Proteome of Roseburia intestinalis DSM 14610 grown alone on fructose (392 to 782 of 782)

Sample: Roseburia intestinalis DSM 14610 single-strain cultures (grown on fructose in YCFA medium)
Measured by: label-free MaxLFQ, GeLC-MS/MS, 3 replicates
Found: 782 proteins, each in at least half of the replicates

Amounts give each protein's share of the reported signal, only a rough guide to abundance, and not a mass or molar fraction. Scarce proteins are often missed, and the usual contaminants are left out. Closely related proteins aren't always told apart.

gene_or_accession,description,amount (ppm),seen_in
WP_006859456.1,hypothetical protein,310,3/3
WP_134523214.1,alpha-xylosidase,310,3/3
WP_006856947.1,septum formation inhibitor Maf,310,3/3
WP_006858308.1,molybdopterin dehydrogenase,300,3/3
WP_006855399.1,methyl-accepting chemotaxis protein,300,3/3
WP_022112227.1,ABC transporter ATP-binding protein,300,2/3
WP_006856956.1,YbjQ family protein,300,3/3
WP_134523385.1,ABC transporter substrate-binding protein,300,3/3
WP_006857025.1,HAMP domain-containing protein,300,3/3
WP_015520692.1,RpiB/LacA/LacB family sugar-phosphate isomerase,300,3/3
WP_118597014.1,prephenate dehydratase,300,3/3
WP_044999111.1,DUF1292 domain-containing protein,290,3/3
WP_006855920.1,SAM-dependent methyltransferase,290,3/3
WP_134523135.1,efflux RND transporter periplasmic adaptor subunit,290,3/3
WP_006856060.1,16S rRNA (guanine(966)-N(2))-methyltransferase RsmD,290,3/3
WP_006857690.1,arginine--tRNA ligase,290,3/3
WP_006856073.1,histidinol dehydrogenase,290,3/3
WP_006855352.1,HAD family phosphatase,290,3/3
WP_006856273.1,ribose-phosphate pyrophosphokinase,280,3/3
WP_118412991.1,CTP synthase,280,3/3
WP_006857471.1,chemotaxis protein CheC,280,3/3
WP_006855787.1,glucoronyl hydrolase,280,2/3
WP_044999409.1,3-dehydroquinate synthase,280,3/3
WP_044998769.1,Cys-tRNA(Pro) deacylase,280,3/3
WP_006855757.1,uracil-DNA glycosylase,280,3/3
WP_006855174.1,phosphohydrolase,280,3/3
WP_055195947.1,adenine deaminase,280,3/3
WP_006856974.1,hypothetical protein,270,3/3
WP_022112518.1,flavodoxin-dependent (E)-4-hydroxy-3-methylbut-2-enyl-diphosphate synthase,270,3/3
WP_006858089.1,bifunctional oligoribonuclease/PAP phosphatase NrnA,260,3/3
WP_006856506.1,DHH family phosphoesterase,260,3/3
WP_006855790.1,histidine--tRNA ligase,260,3/3
WP_006858268.1,hypothetical protein,260,3/3
WP_006856389.1,alpha-N-arabinofuranosidase,260,3/3
WP_022113162.1,hypothetical protein,260,3/3
WP_134523252.1,chemotaxis protein,260,3/3
WP_015559783.1,cupin domain-containing protein,260,2/3
WP_006857650.1,polyprenyl synthetase family protein,260,3/3
WP_006858033.1,RnfABCDGE type electron transport complex subunit B,260,3/3
WP_006859632.1,transcription elongation factor GreA,260,3/3
WP_006857726.1,Gfo/Idh/MocA family oxidoreductase,260,2/3
WP_044999612.1,RNA methyltransferase,260,3/3
WP_006857790.1,YidC/Oxa1 family membrane protein insertase,250,3/3
WP_015521386.1,chromosomal replication initiator protein DnaA,250,2/3
WP_006857936.1,bifunctional phosphoserine phosphatase/homoserine phosphotransferase ThrH,250,3/3
WP_015522202.1,phosphoketolase family protein,250,3/3
WP_006856431.1,type I 3-dehydroquinate dehydratase,240,3/3
WP_015520729.1,imidazoleglycerol-phosphate dehydratase HisB,240,3/3
WP_006857631.1,recombinase RecA,240,3/3
WP_015560429.1,hypothetical protein,240,3/3
WP_006855758.1,imidazole glycerol phosphate synthase subunit HisF,240,3/3
WP_006856983.1,tRNA guanosine(34) transglycosylase Tgt,240,3/3
WP_006857470.1,chemotaxis protein CheD,240,3/3
WP_006855338.1,type III pantothenate kinase,240,3/3
WP_006855269.1,ATP synthase F1 subunit epsilon,240,3/3
WP_006855258.1,dCMP deaminase family protein,230,3/3
WP_006858537.1,ribosome maturation factor RimM,230,3/3
WP_006856287.1,shikimate kinase,230,3/3
WP_006856725.1,carbohydrate kinase family protein,230,3/3
WP_006857729.1,pantoate--beta-alanine ligase,230,3/3
WP_006856970.1,FtsX-like permease family protein,230,3/3
WP_044998768.1,glycoside hydrolase family 13 protein,230,3/3
WP_118597041.1,flagellar biosynthesis protein,230,3/3
WP_006855137.1,hypothetical protein,230,3/3
WP_006858826.1,hypothetical protein,220,3/3
WP_006855295.1,MarR family transcriptional regulator,220,3/3
WP_006858600.1,alanyl-tRNA editing protein,220,3/3
WP_006856933.1,DUF4364 family protein,220,3/3
WP_006857495.1,flagellar protein export ATPase FliI,220,3/3
WP_006859255.1,Stp1/IreP family PP2C-type Ser/Thr phosphatase,220,3/3
WP_006858090.1,50S ribosomal protein L7ae,220,3/3
WP_006858542.1,signal recognition particle-docking protein FtsY,220,3/3
WP_044998453.1,substrate-binding domain-containing protein,220,3/3
WP_006856487.1,peptidyl-prolyl cis-trans isomerase,220,3/3
WP_006856945.1,acetyltransferase,220,2/3
WP_006857124.1,response regulator transcription factor,220,2/3
WP_006857446.1,glucosamine-6-phosphate deaminase,220,3/3
WP_015560537.1,molybdopterin-dependent oxidoreductase,210,3/3
WP_044998615.1,GNAT family N-acetyltransferase,210,3/3
WP_006858636.1,extracellular solute-binding protein,210,3/3
WP_044998503.1,aminopeptidase,210,3/3
WP_006855967.1,cell division protein ZapA,210,3/3
WP_006859049.1,DNA-directed RNA polymerase subunit beta,210,3/3
WP_044998456.1,DeoR/GlpR transcriptional regulator,200,3/3
WP_022112403.1,InlB B-repeat-containing protein,200,3/3
WP_006857001.1,hypothetical protein,200,3/3
WP_006859602.1,serine hydrolase,200,3/3
WP_015559630.1,EMAP domain,200,2/3
WP_015522161.1,HAMP domain-containing protein,200,3/3
WP_006855962.1,tRNA (N6-isopentenyl adenosine(37)-C2)-methylthiotransferase MiaB,200,3/3
WP_006858915.1,DUF5050 domain-containing protein,200,3/3
WP_044999175.1,RNA-binding S4 domain-containing protein,200,3/3
WP_044999422.1,N-acetyl-gamma-glutamyl-phosphate reductase,200,3/3
WP_044999402.1,glycosyl hydrolase,190,3/3
WP_006857727.1,fumarate hydratase,190,3/3
WP_006855357.1,3-deoxy-7-phosphoheptulonate synthase,190,3/3
WP_044998481.1,pyroglutamyl-peptidase I,190,3/3
WP_006856302.1,proline--tRNA ligase,190,3/3
WP_006857880.1,glycogen debranching protein,190,2/3
WP_022113009.1,elongation factor G,190,3/3
WP_055194038.1,UDP-galactopyranose mutase,190,2/3
WP_006858017.1,tRNA preQ1(34) S-adenosylmethionine ribosyltransferase-isomerase QueA,190,3/3
WP_006856148.1,ATP-binding cassette domain-containing protein,190,3/3
WP_015521135.1,ABC transporter ATP-binding protein,190,3/3
WP_006858021.1,hypothetical protein,190,3/3
WP_134523055.1,glycosyl transferase,190,3/3
WP_006857654.1,arginine repressor,190,3/3
WP_006855789.1,aspartate--tRNA ligase,190,3/3
WP_006855226.1,glutamine synthetase,180,3/3
WP_006858894.1,hypothetical protein,180,3/3
WP_006856801.1,family 20 glycosylhydrolase,180,3/3
WP_006857530.1,hypothetical protein,180,3/3
WP_006858200.1,tetratricopeptide repeat protein,180,3/3
WP_006857962.1,NUDIX domain-containing protein,180,3/3
WP_015520727.1,ATP phosphoribosyltransferase,180,3/3
WP_006856553.1,hypothetical protein,180,3/3
WP_006857504.1,type I DNA topoisomerase,180,3/3
WP_006857017.1,polyamine aminopropyltransferase,180,3/3
WP_006855354.1,ABC transporter ATP-binding protein,180,3/3
WP_006857020.1,agmatine deiminase,180,3/3
WP_006856018.1,extracellular solute-binding protein,180,3/3
WP_015560062.1,DUF1015 domain-containing protein,180,2/3
WP_044999171.1,Fe-S-containing hydro-lyase,180,3/3
WP_006856571.1,tRNA (guanosine(46)-N7)-methyltransferase TrmB,170,3/3
WP_006859040.1,adenosine deaminase,170,3/3
WP_006855609.1,alpha-galactosidase,170,3/3
WP_006858541.1,signal recognition particle protein,170,3/3
WP_006858625.1,RidA family protein,170,3/3
WP_006858603.1,S-methyl-5-thioribose-1-phosphate isomerase,170,3/3
WP_006858278.1,"carbohydrate ABC transporter permease, partial",170,3/3
WP_006856690.1,glucose-1-phosphate thymidylyltransferase RfbA,170,3/3
WP_006856392.1,metallophosphoesterase,170,3/3
WP_006857393.1,methyl-accepting chemotaxis protein,170,3/3
WP_006856639.1,zinc-binding dehydrogenase,170,3/3
WP_006855512.1,"L,D-transpeptidase family protein",170,2/3
WP_006857932.1,ABC transporter substrate-binding protein/permease,170,3/3
WP_006855395.1,LCP family protein,170,3/3
WP_006857665.1,thiazole synthase,170,3/3
WP_044998440.1,carbohydrate ABC transporter substrate-binding protein,170,3/3
WP_006857218.1,xanthine dehydrogenase accessory factor,160,3/3
WP_006857951.1,HPr family phosphocarrier protein,160,3/3
WP_044999466.1,glycosylase,160,3/3
WP_006858612.1,tRNA (adenosine(37)-N6)-threonylcarbamoyltransferase complex ATPase subunit type 1 TsaE,160,3/3
WP_006857917.1,U32 family peptidase,160,2/3
WP_006857493.1,hypothetical protein,160,3/3
WP_006856813.1,dinitrogenase iron-molybdenum cofactor biosynthesis protein,160,3/3
WP_006858461.1,NimC/NimA family protein,160,3/3
WP_006858313.1,PhoH family protein,160,3/3
WP_006857774.1,ATP synthase F1 subunit delta,160,3/3
WP_134523059.1,valine--tRNA ligase,160,3/3
WP_006855752.1,"2-C-methyl-D-erythritol 2,4-cyclodiphosphate synthase",160,2/3
WP_006857875.1,thiamine phosphate synthase,160,3/3
WP_006855771.1,beta-glucuronidase,150,3/3
WP_006858022.1,cytidine deaminase,150,3/3
WP_006859401.1,AIM24 family protein,150,2/3
WP_006857368.1,flagellar filament capping protein FliD,150,3/3
WP_006857087.1,methionine--tRNA ligase,150,3/3
WP_044998902.1,histidine phosphatase family protein,150,3/3
WP_006857822.1,DUF2974 domain-containing protein,150,3/3
WP_006856627.1,LacI family transcriptional regulator,150,3/3
WP_006855625.1,glutamine--fructose-6-phosphate transaminase (isomerizing),150,3/3
WP_006859692.1,SMI1/KNR4 family protein,150,3/3
WP_134523498.1,ATP-binding protein,150,3/3
WP_006858901.1,CBS domain-containing protein,150,3/3
WP_006857920.1,ribonuclease J,150,3/3
WP_006858395.1,DUF975 family protein,150,3/3
WP_006855229.1,HPr family phosphocarrier protein,150,2/3
WP_055193790.1,ATP-dependent metallopeptidase FtsH/Yme1/Tma family protein,150,3/3
WP_006855572.1,RNA methyltransferase,150,3/3
WP_044999015.1,EF2563 family selenium-dependent molybdenum hydroxylase system protein,150,3/3
WP_015520639.1,septum site-determining protein MinC,150,3/3
WP_006859603.1,serine hydrolase,140,2/3
WP_006858553.1,ACT domain-containing protein,140,3/3
WP_006857115.1,glycerol-3-phosphate responsive antiterminator,140,3/3
WP_044999101.1,FlgN protein,140,3/3
WP_006858954.1,hypothetical protein,140,3/3
WP_006857394.1,HD domain-containing protein,140,2/3
WP_006858971.1,ABC transporter permease subunit,140,3/3
WP_006858921.1,RNA degradosome polyphosphate kinase,140,3/3
WP_015522243.1,Mrp/NBP35 family ATP-binding protein,140,3/3
WP_006855867.1,GntR family transcriptional regulator,140,3/3
WP_118412774.1,YihA family ribosome biogenesis GTP-binding protein,140,3/3
WP_006855176.1,carbamoyl-phosphate synthase large subunit,140,3/3
WP_006855774.1,ABC transporter substrate-binding protein,140,3/3
WP_006857628.1,thioredoxin,140,3/3
WP_006858608.1,RNA-binding transcriptional accessory protein,140,3/3
WP_006856500.1,response regulator transcription factor,140,3/3
WP_015561450.1,adenylosuccinate lyase,140,2/3
WP_006859256.1,Stk1 family PASTA domain-containing Ser/Thr kinase,140,3/3
WP_006856719.1,alpha/beta hydrolase,140,3/3
WP_044999515.1,hypothetical protein,140,3/3
WP_006857212.1,sulfurtransferase-like selenium metabolism protein YedF,140,3/3
WP_044999490.1,alpha-L-arabinofuranosidase,140,3/3
WP_006858323.1,rod shape-determining protein,140,2/3
WP_006859343.1,alanine racemase,140,3/3
WP_006857414.1,beta-glucosidase BglX,130,3/3
WP_006855503.1,ATP-dependent Clp protease ATP-binding subunit ClpX,130,2/3
WP_006858595.1,pyridoxal phosphate-dependent aminotransferase,130,2/3
WP_006855577.1,DUF5110 domain-containing protein,130,3/3
WP_006857143.1,Cof-type HAD-IIB family hydrolase,130,2/3
WP_022112841.1,TlyA family RNA methyltransferase,130,3/3
WP_006855193.1,cell division ATP-binding protein FtsE,130,2/3
WP_006856641.1,methyltransferase domain-containing protein,130,2/3
WP_006858755.1,leucine--tRNA ligase,130,3/3
WP_006858624.1,hypothetical protein,130,3/3
WP_006856087.1,,130,2/3
WP_006857350.1,hypothetical protein,130,3/3
WP_006856376.1,methyl-accepting chemotaxis protein,130,3/3
WP_006855928.1,ABC transporter ATP-binding protein,130,3/3
WP_082241371.1,,120,2/3
WP_006855224.1,P-II family nitrogen regulator,120,3/3
WP_015521580.1,amidophosphoribosyltransferase,120,3/3
WP_006855360.1,undecaprenyldiphospho-muramoylpentapeptide beta-N-acetylglucosaminyltransferase,120,3/3
WP_006855401.1,bifunctional metallophosphatase/5'-nucleotidase,120,3/3
WP_006857924.1,tRNA 4-thiouridine(8) synthase ThiI,120,2/3
WP_006856217.1,cytidylate kinase-like family protein,120,3/3
WP_006856624.1,carbohydrate ABC transporter permease,120,3/3
WP_006858468.1,fibronectin,120,3/3
WP_006856514.1,esterase,120,3/3
WP_006856260.1,cytidylate kinase-like family protein,120,3/3
WP_006857453.1,DUF4163 domain-containing protein,120,3/3
WP_006856605.1,16S rRNA (cytidine(1402)-2'-O)-methyltransferase,120,3/3
WP_055193106.1,1-deoxy-D-xylulose-5-phosphate reductoisomerase,120,3/3
WP_006857436.1,M28 family peptidase,120,3/3
WP_055194360.1,ribonuclease R,120,3/3
WP_006856533.1,arabinosidase,120,3/3
WP_006855389.1,hypothetical protein,120,3/3
WP_006855651.1,HD domain-containing protein,120,3/3
WP_006855927.1,cytidylate kinase-like family protein,110,3/3
WP_006857475.1,flagellar biosynthesis protein FlhF,110,2/3
WP_006855749.1,DUF1919 domain-containing protein,110,3/3
WP_006857638.1,type I 3-dehydroquinate dehydratase,110,2/3
WP_006855939.1,ABC transporter permease,110,3/3
WP_006857945.1,"UDP-N-acetylmuramoyl-L-alanyl-D-glutamate--2,6-diaminopimelate ligase",110,2/3
WP_015521471.1,ATP-binding protein,110,3/3
WP_006856231.1,hypothetical protein,110,3/3
WP_006858265.1,DUF4981 domain-containing protein,110,3/3
WP_022112300.1,ABC transporter substrate-binding protein,100,3/3
WP_006858602.1,hypothetical protein,100,3/3
WP_006856800.1,glycosidase,100,2/3
WP_006856220.1,O-acetylhomoserine aminocarboxypropyltransferase/cysteine synthase,100,2/3
WP_006855507.1,HIT family protein,100,3/3
WP_006857673.1,cytochrome c oxidase subunit IV,100,3/3
WP_015559802.1,pyrroline-5-carboxylate reductase,100,3/3
WP_006857146.1,tyrosine--tRNA ligase,100,2/3
WP_006856509.1,esterase,99,3/3
WP_006855772.1,glycoside hydrolase family 43 protein,99,3/3
WP_006858256.1,23S rRNA (uracil(1939)-C(5))-methyltransferase RlmD,99,3/3
WP_006856081.1,radical SAM protein,98,3/3
WP_006857492.1,flagellar hook-length control protein FliK,97,3/3
WP_006857675.1,beta-galactosidase,97,3/3
WP_006859022.1,PDZ domain-containing protein,94,2/3
WP_006856789.1,methyl-accepting chemotaxis protein,93,3/3
WP_006859062.1,glutamate synthase subunit beta,93,3/3
WP_006856343.1,hypothetical protein,93,3/3
WP_006859069.1,helix-turn-helix domain-containing protein,93,3/3
WP_134523137.1,electron transporter RnfD,92,2/3
WP_134523417.1,glycoside hydrolase family 127 protein,92,3/3
WP_006856695.1,hypothetical protein,92,3/3
WP_006856200.1,carbohydrate ABC transporter permease,90,3/3
WP_022112189.1,glycoside hydrolase family 127 protein,90,3/3
WP_006858318.1,FAD-dependent oxidoreductase,89,3/3
WP_118590119.1,phenylalanine--tRNA ligase subunit beta,89,2/3
WP_006859347.1,GntR family transcriptional regulator,88,2/3
WP_134523226.1,alanine--tRNA ligase,86,3/3
WP_022112179.1,reverse transcriptase-like protein,86,2/3
WP_006857083.1,methyl-accepting chemotaxis protein,86,3/3
WP_006856618.1,methyl-accepting chemotaxis protein,85,2/3
WP_044998681.1,ABC transporter substrate-binding protein,85,3/3
WP_134523362.1,PTS transporter subunit EIIC,85,3/3
WP_006856828.1,TrpB-like pyridoxal phosphate-dependent enzyme,84,3/3
WP_006856051.1,transcription repressor NadR,84,3/3
WP_006855720.1,cyclic nucleotide-binding protein,83,2/3
WP_006855387.1,hypothetical protein,83,3/3
WP_015560097.1,ClbS/DfsB family four-helix bundle protein,83,3/3
WP_006858809.1,Dabb family protein,83,2/3
WP_044999528.1,hypothetical protein,83,3/3
WP_006856355.1,aminotransferase class I/II-fold pyridoxal phosphate-dependent enzyme,82,2/3
WP_006857419.1,ABC transporter substrate-binding protein,82,3/3
WP_044998981.1,translational GTPase TypA,81,2/3
WP_006856709.1,preprotein translocase subunit SecA,81,3/3
WP_022112394.1,HpcH/HpaI aldolase/citrate lyase family protein,81,2/3
WP_118589920.1,fibronectin type III domain-containing protein,80,3/3
WP_006855827.1,peptidase,80,2/3
WP_006855666.1,hypothetical protein,79,3/3
WP_006855683.1,efflux RND transporter periplasmic adaptor subunit,78,3/3
WP_006859443.1,ankyrin repeat domain-containing protein,78,3/3
WP_006858349.1,pyrimidine-nucleoside phosphorylase,77,2/3
WP_006856833.1,TRAP transporter substrate-binding protein,77,2/3
WP_006855231.1,RNase adapter RapZ,77,2/3
WP_006858275.1,SGNH/GDSL hydrolase family protein,76,2/3
WP_006856409.1,hypothetical protein,75,2/3
WP_006855385.1,glycosyl hydrolase family 18,75,3/3
WP_006855608.1,LacI family transcriptional regulator,74,2/3
WP_006856936.1,(deoxy)nucleoside triphosphate pyrophosphohydrolase,74,3/3
WP_006856057.1,30S ribosomal protein S12 methylthiotransferase RimO,73,2/3
WP_044999797.1,hypothetical protein,73,3/3
WP_006856013.1,altronate dehydratase,71,2/3
WP_006855312.1,4Fe-4S binding protein,71,2/3
WP_006856486.1,asparagine--tRNA ligase,71,2/3
WP_015560597.1,Cell division protein FtsI/penicillin-binding protein 2,71,3/3
WP_006855339.1,hypothetical protein,71,3/3
WP_006855397.1,hypothetical protein,70,2/3
WP_015521234.1,beta-galactosidase,70,3/3
WP_006858322.1,hypothetical protein,69,2/3
WP_044998504.1,polyphosphate:AMP phosphotransferase,69,3/3
WP_006859411.1,GNAT family N-acetyltransferase,69,3/3
WP_006856640.1,NAD-dependent epimerase/dehydratase family protein,68,2/3
WP_006857466.1,hypothetical protein,68,2/3
WP_134523296.1,leucine-rich repeat protein,67,3/3
WP_006857201.1,response regulator,67,2/3
WP_049938232.1,peptidoglycan DD-metalloendopeptidase family protein,66,2/3
WP_006855207.1,PBP1A family penicillin-binding protein,66,3/3
WP_006857644.1,23S rRNA pseudouridine(2604) synthase RluF,66,3/3
WP_006858836.1,"putative alpha amylase, catalytic domain protein",66,3/3
WP_044999537.1,ribosome biogenesis GTPase YlqF,65,2/3
WP_015521301.1,YlbF family regulator,64,2/3
WP_006857645.1,NAD-dependent DNA ligase LigA,64,2/3
WP_022112982.1,penicillin-binding protein,63,3/3
WP_006857744.1,16S rRNA (guanine(527)-N(7))-methyltransferase RsmG,62,2/3
WP_006857211.1,MogA/MoaB family molybdenum cofactor biosynthesis protein,62,3/3
WP_006856218.1,gamma carbonic anhydrase family protein,62,2/3
WP_006858484.1,glycoside hydrolase family 31 protein,62,3/3
WP_006857663.1,ABC transporter ATP-binding protein,61,2/3
WP_006857465.1,hypothetical protein,61,3/3
WP_006855807.1,fibronectin type III domain-containing protein,60,3/3
WP_006857214.1,"selenide, water dikinase SelD",60,2/3
WP_015521299.1,IreB family regulatory phosphoprotein,59,3/3
WP_006856977.1,phosphoribosylformimino-5-aminoimidazole carboxamide ribotide isomerase,59,2/3
WP_006858344.1,glycoside hydrolase family 43 protein,59,2/3
WP_134523127.1,helix-turn-helix transcriptional regulator,58,2/3
WP_006857767.1,beta-glucosidase,58,3/3
WP_134523525.1,peptidoglycan editing factor PgeF,58,2/3
WP_006856531.1,family 43 glycosylhydrolase,57,2/3
WP_006855590.1,ATP-dependent chaperone ClpB,56,3/3
WP_006855566.1,type III-A CRISPR-associated RAMP protein Csm3,56,2/3
WP_006856522.1,family 43 glycosylhydrolase,56,2/3
WP_006859634.1,Hpt domain-containing protein,56,3/3
WP_006858796.1,extracellular solute-binding protein,55,2/3
WP_044998679.1,GntR family transcriptional regulator,54,3/3
WP_006857407.1,tRNA threonylcarbamoyladenosine dehydratase,54,2/3
WP_006858404.1,acetylglutamate kinase,53,2/3
WP_006855797.1,DUF4981 domain-containing protein,52,3/3
WP_006859164.1,SAM-dependent methyltransferase,52,2/3
WP_006856839.1,cupin domain-containing protein,51,2/3
WP_006855627.1,hypothetical protein,50,2/3
WP_006856613.1,hypothetical protein,50,2/3
WP_006857629.1,DUF3783 domain-containing protein,48,2/3
WP_006857770.1,ATP synthase F1 subunit epsilon,48,2/3
WP_134523139.1,glycoside hydrolase family 65 protein,47,2/3
WP_006855412.1,amidohydrolase,46,2/3
WP_044999545.1,peptidase M64,44,3/3
WP_006855672.1,hypothetical protein,44,2/3
WP_044998935.1,ATP-dependent DNA helicase RecQ,42,2/3
WP_044998757.1,glycoside hydrolase family 31 protein,41,2/3
WP_006858221.1,8-oxo-dGTP diphosphatase,41,2/3
WP_134523039.1,excinuclease ABC subunit UvrA,41,3/3
WP_006856216.1,arsenate reductase family protein,41,3/3
WP_006858489.1,FAD-dependent oxidoreductase,40,2/3
WP_006857922.1,tRNA (N(6)-L-threonylcarbamoyladenosine(37)-C(2))-methylthiotransferase MtaB,39,2/3
WP_006855839.1,polysaccharide deacetylase family protein,39,2/3
WP_022112245.1,glutamate synthase large subunit,39,3/3
WP_006858986.1,alpha-amylase,39,3/3
WP_118412174.1,beta-glucosidase,38,2/3
WP_044998494.1,type II CRISPR RNA-guided endonuclease Cas9,38,3/3
WP_006856440.1,ATP-dependent Clp protease ATP-binding subunit,37,3/3
WP_006855912.1,hypothetical protein,37,3/3
WP_082241327.1,HEPN domain-containing protein,35,2/3
WP_006859630.1,hypothetical protein,34,2/3
WP_006856277.1,UDP-N-acetylmuramate--L-alanine ligase,33,2/3
WP_134523401.1,ribonuclease HII,32,2/3
WP_006856572.1,D-alanyl-D-alanine carboxypeptidase,31,2/3
WP_006858183.1,beta-glucosidase,31,2/3
WP_006857074.1,SseB family protein,30,2/3
WP_134523328.1,proline--tRNA ligase,29,2/3
WP_044999186.1,beta-mannanase,28,3/3
WP_006859730.1,DUF1851 domain-containing protein,27,2/3
WP_044999388.1,helix-turn-helix domain-containing protein,27,2/3
WP_006855230.1,DNA-binding protein WhiA,25,2/3
WP_015560621.1,pyridoxamine 5'-phosphate oxidase family protein,23,2/3
WP_006858276.1,hypothetical protein,22,2/3
WP_044999080.1,hypothetical protein,22,2/3
WP_015521263.1,hypothetical protein,22,2/3
WP_006856621.1,carbohydrate binding domain protein,22,3/3
WP_006856118.1,hypothetical protein,22,2/3
WP_082241392.1,low molecular weight phosphotyrosine protein phosphatase,21,2/3
WP_006858577.1,DNA polymerase I,20,2/3
WP_006859104.1,response regulator,19,2/3
WP_006856795.1,PKD domain-containing protein,19,2/3
WP_044999396.1,endopeptidase La,16,2/3
WP_006859464.1,hypothetical protein,11,2/3